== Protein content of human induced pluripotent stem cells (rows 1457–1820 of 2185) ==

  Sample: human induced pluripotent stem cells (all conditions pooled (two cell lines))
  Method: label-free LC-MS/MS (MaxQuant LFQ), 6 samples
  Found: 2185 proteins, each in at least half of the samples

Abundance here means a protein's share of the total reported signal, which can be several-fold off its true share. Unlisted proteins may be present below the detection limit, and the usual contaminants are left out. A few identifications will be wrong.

rank	gene	protein id	name	share (ppm)	seen in
1457	DNAJC11	Q9NVH1	DnaJ homolog subfamily C member 11	29	5/6
1458	PFDN1	O60925	Prefoldin subunit 1	29	5/6
1459	CGNL1	Q0VF96	Cingulin-like protein 1	29	6/6
1460	NUDCD1	Q96RS6	NudC domain-containing protein 1	29	6/6
1461	STAU1	O95793	Double-stranded RNA-binding protein Staufen homolog 1	29	5/6
1462	GRWD1	Q9BQ67	Glutamate-rich WD repeat-containing protein 1	29	6/6
1463	MRTO4	Q9UKD2	mRNA turnover protein 4 homolog	29	5/6
1464	ZC3HAV1	Q7Z2W4	Zinc finger CCCH-type antiviral protein 1	29	6/6
1465	LSS	P48449	Lanosterol synthase	28	6/6
1466	FHL1	Q13642	Four and a half LIM domains protein 1	28	5/6
1467	RALA/RALB	P11233	Ras-related protein Ral-A	28	6/6
1468	PUS1	Q9Y606	Pseudouridylate synthase 1 homolog	28	6/6
1469	NBEA	Q8NFP9	Neurobeachin	28	6/6
1470	MVD	P53602	Diphosphomevalonate decarboxylase	28	6/6
1471	CNOT1	A5YKK6	CCR4-NOT transcription complex subunit 1	28	5/6
1472	RPE	Q96AT9	Ribulose-phosphate 3-epimerase	28	6/6
1473	LSM3	P62310	U6 snRNA-associated Sm-like protein LSm3	28	5/6
1474	SLC7A5	Q01650	Large neutral amino acids transporter small subunit 1	28	6/6
1475	VAT1L	Q9HCJ6	Synaptic vesicle membrane protein VAT-1 homolog-like	28	6/6
1476	NCKAP1	Q9Y2A7	Nck-associated protein 1	28	6/6
1477	MSI1	O43347	RNA-binding protein Musashi homolog 1	28	4/6
1478	NOVA2	Q9UNW9	RNA-binding protein Nova-2	28	6/6
1479	RAB13	P51153	Ras-related protein Rab-13	27	6/6
1480	U2SURP	O15042	U2 snRNP-associated SURP motif-containing protein	27	5/6
1481	RNF2	Q99496	E3 ubiquitin-protein ligase RING2	27	6/6
1482	SNX27	Q96L92	Sorting nexin-27	27	5/6
1483	ATP5MK	Q96IX5	ATP synthase F(0) complex subunit k, mitochondrial	27	5/6
1484	KDM1A	O60341	Lysine-specific histone demethylase 1A	27	6/6
1485	MRPS2	Q9Y399	Small ribosomal subunit protein uS2m	27	4/6
1486	MRPL15	Q9P015	Large ribosomal subunit protein uL15m	27	5/6
1487	GIGYF2	Q6Y7W6	GRB10-interacting GYF protein 2	27	6/6
1488	BUD31	P41223	Protein BUD31 homolog	27	6/6
1489	ERBB2	P04626	Receptor tyrosine-protein kinase erbB-2	27	6/6
1490	RRM2	P31350	Ribonucleoside-diphosphate reductase subunit M2	27	6/6
1491	GLMN	Q92990	Glomulin	27	6/6
1492	PRKAR2A	P13861	cAMP-dependent protein kinase type II-alpha regulatory subunit	27	6/6
1493	IDI1	Q13907	Isopentenyl-diphosphate Delta-isomerase 1	27	4/6
1494	AP3B1	O00203	AP-3 complex subunit beta-1	27	6/6
1495	PREPL	Q4J6C6	Prolyl endopeptidase-like	27	6/6
1496	H1-0	P07305	Histone H1.0	27	6/6
1497	CSTF1	Q05048	Cleavage stimulation factor subunit 1	27	6/6
1498	MARCKS	P29966	Myristoylated alanine-rich C-kinase substrate	27	6/6
1499	ARL1	P40616	ADP-ribosylation factor-like protein 1	27	6/6
1500	FDXR	P22570	NADPH:adrenodoxin oxidoreductase, mitochondrial	26	6/6
1501	USP39	Q53GS9	Ubiquitin carboxyl-terminal hydrolase 39	26	6/6
1502	NUFIP2	Q7Z417	FMR1-interacting protein NUFIP2	26	5/6
1503	PES1	O00541	Pescadillo homolog	26	6/6
1504	SF3A2	Q15428	Splicing factor 3A subunit 2	26	6/6
1505	DRAP1	Q14919	Dr1-associated corepressor	26	6/6
1506	DYNC1LI2	O43237	Cytoplasmic dynein 1 light intermediate chain 2	26	6/6
1507	GALNT2	Q10471	Polypeptide N-acetylgalactosaminyltransferase 2	26	5/6
1508	HINT2	Q9BX68	Adenosine 5'-monophosphoramidase HINT2	26	6/6
1509	NCBP2	P52298	Nuclear cap-binding protein subunit 2	26	5/6
1510	PYCR2	Q96C36	Pyrroline-5-carboxylate reductase 2	26	3/6
1511	PPM1B	O75688	Protein phosphatase 1B	26	5/6
1512	HTATSF1	O43719	17S U2 SnRNP complex component HTATSF1	26	5/6
1513	MBOAT7	Q96N66	Membrane-bound acylglycerophosphatidylinositol O-acyltransferase MBOAT7	26	6/6
1514	HSPA12B	Q96MM6	Heat shock 70 kDa protein 12B	26	4/6
1515	GNAI3	P08754	Guanine nucleotide-binding protein G(i) subunit alpha-3	26	6/6
1516	POU5F1/POU5F1B	Q01860	POU domain, class 5, transcription factor 1	26	6/6
1517	PACSIN2	Q9UNF0	Protein kinase C and casein kinase substrate in neurons protein 2	25	5/6
1518	EHD4	Q9H223	EH domain-containing protein 4	25	5/6
1519	TTYH3	Q9C0H2	Protein tweety homolog 3	25	6/6
1520	PIN1	Q13526	Peptidyl-prolyl cis-trans isomerase NIMA-interacting 1	25	4/6
1521	PAIP1	Q9H074	Polyadenylate-binding protein-interacting protein 1	25	6/6
1522	BRIX1	Q8TDN6	Ribosome biogenesis protein BRX1 homolog	25	6/6
1523	SREK1	Q8WXA9	Splicing regulatory glutamine/lysine-rich protein 1	25	6/6
1524	ARID1A	O14497	AT-rich interactive domain-containing protein 1A	25	6/6
1525	IMPA2	O14732	Inositol monophosphatase 2	25	4/6
1526	EBNA1BP2	Q99848	Probable rRNA-processing protein EBP2	25	6/6
1527	ADRM1	Q16186	Proteasomal ubiquitin receptor ADRM1	25	6/6
1528	ARL2	P36404	ADP-ribosylation factor-like protein 2	25	5/6
1529	AKR7A2	O43488	Aflatoxin B1 aldehyde reductase member 2	25	6/6
1530	SPC24	Q8NBT2	Kinetochore protein Spc24	25	6/6
1531	TMEM33	P57088	Transmembrane protein 33	25	5/6
1532	DDX27	Q96GQ7	Probable ATP-dependent RNA helicase DDX27	25	5/6
1533	GPD2	P43304	Glycerol-3-phosphate dehydrogenase, mitochondrial	25	6/6
1534	CBL	P22681	E3 ubiquitin-protein ligase CBL	25	6/6
1535	MYH14	Q7Z406	Myosin-14	25	6/6
1536	NCSTN	Q92542	Nicastrin	25	6/6
1537	PYM1	Q9BRP8	Partner of Y14 and mago	24	6/6
1538	WDR5	P61964	WD repeat-containing protein 5	24	5/6
1539	PNKP	Q96T60	Bifunctional polynucleotide phosphatase/kinase	24	6/6
1540	NUDT9	Q9BW91	ADP-ribose pyrophosphatase, mitochondrial	24	6/6
1541	ABCD3	P28288	ATP-binding cassette sub-family D member 3	24	6/6
1542	SMCHD1	A6NHR9	Structural maintenance of chromosomes flexible hinge domain-containing protein 1	24	6/6
1543	SELENOF	O60613	Selenoprotein F	24	5/6
1544	NIT1	Q86X76	Deaminated glutathione amidase	24	6/6
1545	RIF1	Q5UIP0	Telomere-associated protein RIF1	24	6/6
1546	NDUFS6	O75380	NADH dehydrogenase [ubiquinone] iron-sulfur protein 6, mitochondrial	24	5/6
1547	PDCD11	Q14690	Protein RRP5 homolog	24	6/6
1548	CDCA7L	Q96GN5	Cell division cycle-associated 7-like protein	24	6/6
1549	THYN1	Q9P016	Thymocyte nuclear protein 1	24	6/6
1550	RPF2	Q9H7B2	Ribosome production factor 2 homolog	24	6/6
1551	LSM14A	Q8ND56	Protein LSM14 homolog A	24	5/6
1552	NT5DC1	Q5TFE4	5'-nucleotidase domain-containing protein 1	24	5/6
1553	GRIPAP1	Q4V328	GRIP1-associated protein 1	23	6/6
1554	NIT2	Q9NQR4	Omega-amidase NIT2	23	4/6
1555	DDX42	Q86XP3	ATP-dependent RNA helicase DDX42	23	6/6
1556	NUDT11/NUDT10/NUDT4	Q96G61	Diphosphoinositol polyphosphate phosphohydrolase 3-beta	23	4/6
1557	TIMM8A	O60220	Mitochondrial import inner membrane translocase subunit Tim8 A	23	5/6
1558	UTP4	Q969X6	U3 small nucleolar RNA-associated protein 4 homolog	23	6/6
1559	MIX23	Q4VC31	Protein MIX23	23	5/6
1560	EDC4	Q6P2E9	Enhancer of mRNA-decapping protein 4	23	5/6
1561	CTSB	P07858	Cathepsin B	23	6/6
1562	NUP214	P35658	Nuclear pore complex protein Nup214	23	6/6
1563	M0QYT0	M0QYT0	RRM domain-containing protein	23	6/6
1564	MEST	Q5EB52	Mesoderm-specific transcript homolog protein	23	6/6
1565	FLOT2	Q14254	Flotillin-2	23	5/6
1566	VRK1	Q99986	Serine/threonine-protein kinase VRK1	23	6/6
1567	CPSF1	Q10570	Cleavage and polyadenylation specificity factor subunit 1	23	6/6
1568	UBXN7	O94888	UBX domain-containing protein 7	23	4/6
1569	FNBP1L	Q5T0N5	Formin-binding protein 1-like	23	6/6
1570	EHD1	Q9H4M9	EH domain-containing protein 1	23	6/6
1571	SLC7A1	P30825	High affinity cationic amino acid transporter 1	23	5/6
1572	NDUFV2	P19404	NADH dehydrogenase [ubiquinone] flavoprotein 2, mitochondrial	22	5/6
1573	GJA1	P17302	Gap junction alpha-1 protein	22	6/6
1574	RAD50	Q92878	DNA repair protein RAD50	22	5/6
1575	PALM2AKAP2	Q9Y2D5	PALM2-AKAP2 fusion protein	22	5/6
1576	TSG101	Q99816	Tumor susceptibility gene 101 protein	22	6/6
1577	ZCCHC3	Q9NUD5	Zinc finger CCHC domain-containing protein 3	22	5/6
1578	CRTAP	O75718	Cartilage-associated protein	22	4/6
1579	GFUS	Q13630	GDP-L-fucose synthase	22	6/6
1580	TRIP6	Q15654	Thyroid receptor-interacting protein 6	22	5/6
1581	STAG2	Q8N3U4	Cohesin subunit SA-2	22	6/6
1582	HMGN2	P05204	Non-histone chromosomal protein HMG-17	22	5/6
1583	DHX36	Q9H2U1	ATP-dependent DNA/RNA helicase DHX36	22	6/6
1584	PBDC1	Q9BVG4	Protein PBDC1	22	6/6
1585	MTDH	Q86UE4	Protein LYRIC	22	5/6
1586	PRRC1	Q96M27	Protein PRRC1	22	6/6
1587	PLRG1	O43660	Pleiotropic regulator 1	22	6/6
1588	TRIM33	Q9UPN9	E3 ubiquitin-protein ligase TRIM33	22	6/6
1589	NRBP1	Q9UHY1	Nuclear receptor-binding protein	22	6/6
1590	ARHGEF2	Q92974	Rho guanine nucleotide exchange factor 2	22	6/6
1591	PRRC2C	Q9Y520	Protein PRRC2C	22	6/6
1592	PRPF3	O43395	U4/U6 small nuclear ribonucleoprotein Prp3	22	6/6
1593	SNW1	Q13573	SNW domain-containing protein 1	22	6/6
1594	PRKCI	P41743	Protein kinase C iota type	22	5/6
1595	MFAP1	P55081	Microfibrillar-associated protein 1	22	6/6
1596	ALDH16A1	Q8IZ83	Aldehyde dehydrogenase family 16 member A1	22	3/6
1597	CLASP2	O75122	CLIP-associating protein 2	22	6/6
1598	CUL4A/CUL4B	Q13619	Cullin-4A	21	6/6
1599	UBE2Z	Q9H832	Ubiquitin-conjugating enzyme E2 Z	21	6/6
1600	SMAP	O00193	Small acidic protein	21	5/6
1601	FAM3C	Q92520	Protein FAM3C	21	5/6
1602	PEA15	Q15121	Astrocytic phosphoprotein PEA-15	21	5/6
1603	ANXA1	P04083	Annexin A1	21	6/6
1604	ATP6V1H	Q9UI12	V-type proton ATPase subunit H	21	5/6
1605	PRKRA	O75569	Interferon-inducible double-stranded RNA-dependent protein kinase activator A	21	6/6
1606	SH3GLB2	Q9NR46	Endophilin-B2	21	5/6
1607	RBM17	Q96I25	Splicing factor 45	21	6/6
1608	CMAS	Q8NFW8	N-acylneuraminate cytidylyltransferase	21	6/6
1609	CFL2	Q9Y281	Cofilin-2	21	6/6
1610	TMED4	Q7Z7H5	Transmembrane emp24 domain-containing protein 4	21	6/6
1611	GNA13	Q14344	Guanine nucleotide-binding protein subunit alpha-13	21	6/6
1612	UNC45A	Q9H3U1	Protein unc-45 homolog A	21	6/6
1613	NCBP1	Q09161	Nuclear cap-binding protein subunit 1	21	6/6
1614	PRPF31	Q8WWY3	U4/U6 small nuclear ribonucleoprotein Prp31	21	5/6
1615	NUP188	Q5SRE5	Nucleoporin NUP188	21	6/6
1616	AP1G1	O43747	AP-1 complex subunit gamma-1	21	4/6
1617	PCYOX1	Q9UHG3	Prenylcysteine oxidase 1	21	6/6
1618	GFPT2	O94808	Glutamine--fructose-6-phosphate aminotransferase [isomerizing] 2	21	5/6
1619	PTRH2	Q9Y3E5	Peptidyl-tRNA hydrolase 2, mitochondrial	21	6/6
1620	POLR1C	O15160	DNA-directed RNA polymerases I and III subunit RPAC1	21	6/6
1621	OTUD6B	Q8N6M0	Deubiquitinase OTUD6B	21	6/6
1622	ARPC5	O15511	Actin-related protein 2/3 complex subunit 5	21	5/6
1623	MCRIP1	C9JLW8	Mapk-regulated corepressor-interacting protein 1	21	3/6
1624	STUB1	Q9UNE7	E3 ubiquitin-protein ligase CHIP	21	4/6
1625	SLC25A22	Q9H936	Mitochondrial glutamate carrier 1	21	6/6
1626	NPC2	P61916	NPC intracellular cholesterol transporter 2	21	5/6
1627	RAB5A	P20339	Ras-related protein Rab-5A	21	6/6
1628	MRPS7	Q9Y2R9	Small ribosomal subunit protein uS7m	21	6/6
1629	MRPS34	P82930	Small ribosomal subunit protein mS34	21	6/6
1630	LIG3	P49916	DNA ligase 3	21	6/6
1631	SCOC	Q9UIL1	Short coiled-coil protein	21	5/6
1632	CXADR	P78310	Coxsackievirus and adenovirus receptor	21	6/6
1633	GLB1	P16278	Beta-galactosidase	20	6/6
1634	CETN2/CETN1	P41208	Centrin-2	20	5/6
1635	ISOC1	Q96CN7	Isochorismatase domain-containing protein 1	20	6/6
1636	ARL6IP5	O75915	PRA1 family protein 3	20	6/6
1637	ATP6V1D	Q9Y5K8	V-type proton ATPase subunit D	20	6/6
1638	NOC4L	Q9BVI4	Nucleolar complex protein 4 homolog	20	6/6
1639	SAFB2	Q14151	Scaffold attachment factor B2	20	6/6
1640	YTHDF3/YTHDF1	Q7Z739	YTH domain-containing family protein 3	20	6/6
1641	EMC2	Q15006	ER membrane protein complex subunit 2	20	6/6
1642	MAPRE2	Q15555	Microtubule-associated protein RP/EB family member 2	20	6/6
1643	SART1	O43290	U4/U6.U5 tri-snRNP-associated protein 1	20	6/6
1644	CAVIN1	Q6NZI2	Caveolae-associated protein 1	20	4/6
1645	PPIL4	Q8WUA2	Peptidyl-prolyl cis-trans isomerase-like 4	20	4/6
1646	TBCD	Q9BTW9	Tubulin-specific chaperone D	20	5/6
1647	ITGA3	P26006	Integrin alpha-3	20	4/6
1648	NAXE	Q8NCW5	NAD(P)H-hydrate epimerase	20	5/6
1649	GCLM	P48507	Glutamate--cysteine ligase regulatory subunit	20	6/6
1650	CASK	O14936	Peripheral plasma membrane protein CASK	20	5/6
1651	PSPH	P78330	Phosphoserine phosphatase	20	6/6
1652	COPS8	Q99627	COP9 signalosome complex subunit 8	20	5/6
1653	POLR2L	P62875	DNA-directed RNA polymerases I, II, and III subunit RPABC5	20	4/6
1654	PIR	O00625	Pirin	20	6/6
1655	GMDS	O60547	GDP-mannose 4,6 dehydratase	20	6/6
1656	NUP35	Q8NFH5	Nucleoporin NUP35	20	5/6
1657	LGALS3BP	Q08380	Galectin-3-binding protein	20	5/6
1658	ZMYM2	Q9UBW7	Zinc finger MYM-type protein 2	20	6/6
1659	EXOSC10	Q01780	Exosome complex component 10	20	5/6
1660	RRM2B	Q7LG56	Ribonucleoside-diphosphate reductase subunit M2 B	20	6/6
1661	SFXN3	Q9BWM7	Sideroflexin-3	20	4/6
1662	BRK1	Q8WUW1	Protein BRICK1	20	6/6
1663	BID	P55957	BH3-interacting domain death agonist	20	6/6
1664	UBAP2	Q5T6F2	Ubiquitin-associated protein 2	20	5/6
1665	CRYZ	Q08257	Quinone oxidoreductase	19	6/6
1666	UFM1	P61960	Ubiquitin-fold modifier 1	19	4/6
1667	DPF2	Q92785	Zinc finger protein ubi-d4	19	4/6
1668	DNAJC3	Q13217	DnaJ homolog subfamily C member 3	19	6/6
1669	IMP3	Q9NV31	U3 small nucleolar ribonucleoprotein protein IMP3	19	5/6
1670	SEC24B	O95487	Protein transport protein Sec24B	19	5/6
1671	GLUL	P15104	Glutamine synthetase	19	5/6
1672	PTGES2	Q9H7Z7	Prostaglandin E synthase 2	19	6/6
1673	SURF4	O15260	Surfeit locus protein 4	19	6/6
1674	RAE1	P78406	mRNA export factor RAE1	19	4/6
1675	MRPL45	Q9BRJ2	Large ribosomal subunit protein mL45	19	6/6
1676	DNM2	P50570	Dynamin-2	19	6/6
1677	IMPA1	P29218	Inositol monophosphatase 1	19	6/6
1678	GSTA4	O15217	Glutathione S-transferase A4	19	4/6
1679	LYPLA2	O95372	Acyl-protein thioesterase 2	19	5/6
1680	GPRIN1	Q7Z2K8	G protein-regulated inducer of neurite outgrowth 1	19	3/6
1681	M6PR	P20645	Cation-dependent mannose-6-phosphate receptor	19	4/6
1682	YKT6	O15498	Synaptobrevin homolog YKT6	19	3/6
1683	NUDT2	P50583	Bis(5'-nucleosyl)-tetraphosphatase [asymmetrical]	19	5/6
1684	HDGFL2	Q7Z4V5	Hepatoma-derived growth factor-related protein 2	19	6/6
1685	MKI67	P46013	Proliferation marker protein Ki-67	19	5/6
1686	SDHB	P21912	Succinate dehydrogenase [ubiquinone] iron-sulfur subunit, mitochondrial	19	4/6
1687	TFCP2/UBP1	Q12800	Alpha-globin transcription factor CP2	19	6/6
1688	HSDL1	Q3SXM5	Inactive hydroxysteroid dehydrogenase-like protein 1	19	5/6
1689	RBM42	Q9BTD8	RNA-binding protein 42	19	6/6
1690	RAB3GAP2	Q9H2M9	Rab3 GTPase-activating protein non-catalytic subunit	19	6/6
1691	SAMHD1	Q9Y3Z3	Deoxynucleoside triphosphate triphosphohydrolase SAMHD1	18	6/6
1692	NDUFB5	O43674	NADH dehydrogenase [ubiquinone] 1 beta subcomplex subunit 5, mitochondrial	18	6/6
1693	PRR36	Q9H6K5	Proline-rich protein 36	18	5/6
1694	ARAP1	Q96P48	Arf-GAP with Rho-GAP domain, ANK repeat and PH domain-containing protein 1	18	6/6
1695	IRF2BPL	Q9H1B7	Probable E3 ubiquitin-protein ligase IRF2BPL	18	6/6
1696	CDC123	O75794	Translation initiation factor eIF2 assembly protein	18	5/6
1697	FLNC	Q14315	Filamin-C	18	5/6
1698	PAK1	Q13153	Serine/threonine-protein kinase PAK 1	18	6/6
1699	SCRIB	Q14160	Protein scribble homolog	18	6/6
1700	GLIPR2	Q9H4G4	Golgi-associated plant pathogenesis-related protein 1	18	4/6
1701	HIBCH	Q6NVY1	3-hydroxyisobutyryl-CoA hydrolase, mitochondrial	18	5/6
1702	DNAJC7	Q99615	DnaJ homolog subfamily C member 7	18	4/6
1703	SNX5	Q9Y5X3	Sorting nexin-5	18	6/6
1704	ATP6V0D1	P61421	V-type proton ATPase subunit d 1	18	6/6
1705	SMAP1	Q8IYB5	Stromal membrane-associated protein 1	18	5/6
1706	CLASP1	Q7Z460	CLIP-associating protein 1	18	5/6
1707	RAB3B	P20337	Ras-related protein Rab-3B	18	6/6
1708	CAB39	Q9Y376	Calcium-binding protein 39	18	6/6
1709	PRKAR1A	P10644	cAMP-dependent protein kinase type I-alpha regulatory subunit	18	4/6
1710	ITPR3	Q14573	Inositol 1,4,5-trisphosphate-gated calcium channel ITPR3	18	6/6
1711	NDUFA9	Q16795	NADH dehydrogenase [ubiquinone] 1 alpha subcomplex subunit 9, mitochondrial	18	6/6
1712	NDUFS7	O75251	NADH dehydrogenase [ubiquinone] iron-sulfur protein 7, mitochondrial	18	5/6
1713	TWF1	Q12792	Twinfilin-1	18	5/6
1714	HECTD1	Q9ULT8	E3 ubiquitin-protein ligase HECTD1	18	6/6
1715	UTP6	Q9NYH9	U3 small nucleolar RNA-associated protein 6 homolog	18	5/6
1716	LANCL1	O43813	Glutathione S-transferase LANCL1	18	6/6
1717	MSMO1	Q15800	Methylsterol monooxygenase 1	18	6/6
1718	ENY2	Q9NPA8	Transcription and mRNA export factor ENY2	18	3/6
1719	CD81	P60033	CD81 antigen	18	4/6
1720	PTPN11	Q06124	Tyrosine-protein phosphatase non-receptor type 11	18	6/6
1721	TCOF1	Q13428	Treacle protein	18	3/6
1722	VPS26A	O75436	Vacuolar protein sorting-associated protein 26A	18	6/6
1723	PGM2L1	Q6PCE3	Glucose 1,6-bisphosphate synthase	17	5/6
1724	SGPL1	O95470	Sphingosine-1-phosphate lyase 1	17	6/6
1725	RAP1GDS1	P52306	Rap1 GTPase-GDP dissociation stimulator 1	17	3/6
1726	LUC7L	Q9NQ29	Putative RNA-binding protein Luc7-like 1	17	6/6
1727	ARFGEF1/ARFGEF2	Q9Y6D6	Brefeldin A-inhibited guanine nucleotide-exchange protein 1	17	6/6
1728	DDRGK1	Q96HY6	DDRGK domain-containing protein 1	17	6/6
1729	CPT2	P23786	Carnitine O-palmitoyltransferase 2, mitochondrial	17	5/6
1730	ALDH6A1	Q02252	Methylmalonate-semialdehyde/malonate-semialdehyde dehydrogenase [acylating], mitochondrial	17	6/6
1731	CPD	O75976	Carboxypeptidase D	17	6/6
1732	UBQLN2	Q9UHD9	Ubiquilin-2	17	3/6
1733	IK	Q13123	Protein Red	17	4/6
1734	NAA10	P41227	N-alpha-acetyltransferase 10	17	5/6
1735	FLAD1	Q8NFF5	FAD synthase	17	6/6
1736	LLGL1	Q15334	Lethal(2) giant larvae protein homolog 1	17	3/6
1737	RBM26	Q5T8P6	RNA-binding protein 26	17	5/6
1738	NDUFA8	P51970	NADH dehydrogenase [ubiquinone] 1 alpha subcomplex subunit 8	17	6/6
1739	CHAMP1	Q96JM3	Chromosome alignment-maintaining phosphoprotein 1	17	5/6
1740	VAMP2/VAMP3	P63027	Vesicle-associated membrane protein 2	17	4/6
1741	RPL7L1	Q6DKI1	Ribosomal protein uL30-like	17	4/6
1742	PMVK	Q15126	Phosphomevalonate kinase	17	5/6
1743	LSM5	Q9Y4Y9	U6 snRNA-associated Sm-like protein LSm5	17	5/6
1744	OSBP	P22059	Oxysterol-binding protein 1	17	5/6
1745	MAP1A	P78559	Microtubule-associated protein 1A	17	6/6
1746	KNTC1	P50748	Kinetochore-associated protein 1	17	3/6
1747	MACROD1	Q9BQ69	ADP-ribose glycohydrolase MACROD1	17	6/6
1748	DCUN1D1	Q96GG9	DCN1-like protein 1	17	6/6
1749	DDX23	Q9BUQ8	Probable ATP-dependent RNA helicase DDX23	17	5/6
1750	CHMP1A	Q9HD42	Charged multivesicular body protein 1a	17	5/6
1751	SCAMP1	O15126	Secretory carrier-associated membrane protein 1	17	5/6
1752	CYP51A1	Q16850	Lanosterol 14-alpha demethylase	17	6/6
1753	UBE2C	O00762	Ubiquitin-conjugating enzyme E2 C	17	6/6
1754	PTGR3	Q8N4Q0	Prostaglandin reductase 3	17	4/6
1755	CD2AP	Q9Y5K6	CD2-associated protein	17	4/6
1756	NDUFAF2	Q8N183	NADH dehydrogenase [ubiquinone] 1 alpha subcomplex assembly factor 2	17	6/6
1757	ZNF483	Q8TF39	Zinc finger protein 483	17	5/6
1758	EML4	Q9HC35	Echinoderm microtubule-associated protein-like 4	17	4/6
1759	PYCR1	P32322	Pyrroline-5-carboxylate reductase 1, mitochondrial	17	6/6
1760	TRIP13	Q15645	Pachytene checkpoint protein 2 homolog	17	5/6
1761	NUDT16L1	Q9BRJ7	Tudor-interacting repair regulator protein	17	6/6
1762	EXOSC4	Q9NPD3	Exosome complex component RRP41	17	3/6
1763	LYPLA1	O75608	Acyl-protein thioesterase 1	16	3/6
1764	DNAJC10	Q8IXB1	DnaJ homolog subfamily C member 10	16	6/6
1765	TOM1	O60784	Target of Myb1 membrane trafficking protein	16	6/6
1766	RAB6B	Q9NRW1	Ras-related protein Rab-6B	16	4/6
1767	REPS1	Q96D71	RalBP1-associated Eps domain-containing protein 1	16	6/6
1768	NNT	Q13423	NAD(P) transhydrogenase, mitochondrial	16	5/6
1769	SEC11A	P67812	Signal peptidase complex catalytic subunit SEC11A	16	5/6
1770	TIMM9	Q9Y5J7	Mitochondrial import inner membrane translocase subunit Tim9	16	5/6
1771	IDH3A	P50213	Isocitrate dehydrogenase [NAD] subunit alpha, mitochondrial	16	6/6
1772	LMAN2	Q12907	Vesicular integral-membrane protein VIP36	16	4/6
1773	SUCLG2	Q96I99	Succinate--CoA ligase [GDP-forming] subunit beta, mitochondrial	16	5/6
1774	CAPN2	P17655	Calpain-2 catalytic subunit	16	6/6
1775	FAU	P62861	Ubiquitin-like FUBI-ribosomal protein eS30 fusion protein	16	4/6
1776	SDF4	Q9BRK5	45 kDa calcium-binding protein	16	6/6
1777	PLBD2	Q8NHP8	Putative phospholipase B-like 2	16	6/6
1778	NDUFS5	O43920	NADH dehydrogenase [ubiquinone] iron-sulfur protein 5	16	5/6
1779	NUP54	Q7Z3B4	Nucleoporin p54	16	4/6
1780	TMX2	Q9Y320	Thioredoxin-related transmembrane protein 2	16	5/6
1781	NUP88	Q99567	Nuclear pore complex protein Nup88	16	6/6
1782	GDAP1	Q8TB36	Ganglioside-induced differentiation-associated protein 1	16	6/6
1783	ORC3	Q9UBD5	Origin recognition complex subunit 3	16	5/6
1784	DCTN3	O75935	Dynactin subunit 3	16	5/6
1785	ARG2	P78540	Arginase-2, mitochondrial	16	4/6
1786	MRPL47	Q9HD33	Large ribosomal subunit protein uL29m	16	6/6
1787	SCARB2	Q14108	Lysosome membrane protein 2	16	6/6
1788	LSM1	O15116	U6 snRNA-associated Sm-like protein LSm1	15	4/6
1789	SCD	O00767	Stearoyl-CoA desaturase	15	5/6
1790	AAMP	Q13685	Angio-associated migratory cell protein	15	3/6
1791	DR1	Q01658	Protein Dr1	15	4/6
1792	HSPA14	Q0VDF9	Heat shock 70 kDa protein 14	15	5/6
1793	TPD52	P55327	Tumor protein D52	15	6/6
1794	FIP1L1	Q6UN15	Pre-mRNA 3'-end-processing factor FIP1	15	5/6
1795	FABP3	P05413	Fatty acid-binding protein, heart	15	6/6
1796	SUPT5H	O00267	Transcription elongation factor SPT5	15	6/6
1797	KIF21A	Q7Z4S6	Kinesin-like protein KIF21A	15	4/6
1798	MMS19	Q96T76	MMS19 nucleotide excision repair protein homolog	15	6/6
1799	MACROH2A2	Q9P0M6	Core histone macro-H2A.2	15	3/6
1800	AHCYL2/AHCYL1	Q96HN2	Adenosylhomocysteinase 3	15	5/6
1801	AGL	P35573	Glycogen debranching enzyme	15	5/6
1802	FAHD1	Q6P587	Oxaloacetate tautomerase FAHD1, mitochondrial	15	4/6
1803	UFD1	Q92890	Ubiquitin recognition factor in ER-associated degradation protein 1	15	4/6
1804	HDGFL3	Q9Y3E1	Hepatoma-derived growth factor-related protein 3	15	6/6
1805	LIG1	P18858	DNA ligase 1	15	4/6
1806	CCNB1	P14635	G2/mitotic-specific cyclin-B1	15	6/6
1807	PTK7	Q13308	Inactive tyrosine-protein kinase 7	15	6/6
1808	MAOB	P27338	Amine oxidase [flavin-containing] B	15	5/6
1809	RNMT	O43148	mRNA cap guanine-N(7) methyltransferase	15	5/6
1810	CUL1	Q13616	Cullin-1	15	6/6
1811	PCCB	P05166	Propionyl-CoA carboxylase beta chain, mitochondrial	14	6/6
1812	CHP1	Q99653	Calcineurin B homologous protein 1	14	6/6
1813	ZPR1	O75312	Zinc finger protein ZPR1	14	4/6
1814	PARVA	Q9NVD7	Alpha-parvin	14	5/6
1815	CAPN5	O15484	Calpain-5	14	6/6
1816	QTRT2	Q9H974	Queuine tRNA-ribosyltransferase accessory subunit 2	14	5/6
1817	NCOA5	Q9HCD5	Nuclear receptor coactivator 5	14	5/6
1818	SHTN1	A0MZ66	Shootin-1	14	6/6
1819	DIAPH1	O60610	Protein diaphanous homolog 1	14	5/6
1820	GCDH	Q92947	Glutaryl-CoA dehydrogenase, mitochondrial	14	5/6